IBB domain-containing protein (KPNA5) in Gallus gallus [E1C4J0]

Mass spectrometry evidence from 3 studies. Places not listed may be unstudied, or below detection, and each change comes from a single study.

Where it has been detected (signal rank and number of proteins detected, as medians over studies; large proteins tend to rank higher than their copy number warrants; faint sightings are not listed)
• liver; no. 2000 of 5300 (1 study)
• chondrogenic micromass culture; no. 3400 of 5900 (1 study)

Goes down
• chondrogenic micromass cultures from chicken embryonic limb bud chondroprogenitor cells | day 15 vs day 1 of chondrogenic culture | 1.6× (n=3)
• chondrogenic micromass cultures from chicken embryonic limb bud chondroprogenitor cells | day 6 vs day 1 of chondrogenic culture | 1.7× (n=3)

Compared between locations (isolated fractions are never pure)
• Gallus gallus embryo cells | migrasomes (collagen) vs cell body | 1.4× lower (n=3)